A8K3B6 – Tyrosine-protein kinase, Homo sapiens

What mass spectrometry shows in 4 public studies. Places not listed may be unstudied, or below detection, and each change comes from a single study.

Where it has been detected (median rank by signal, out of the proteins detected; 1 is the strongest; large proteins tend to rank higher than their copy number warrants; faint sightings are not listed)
* T2 cells — rank 420 of 4700 (1 study)
* gingival fibroblasts (Homo sapiens with Human alphaherpesvirus 1) — rank 1500 of 5200 (1 study)
* craniopharyngioma — rank 2400 of 5300 (1 study)
* coronary artery smooth muscle cells — rank 2300 of 3800 (1 study)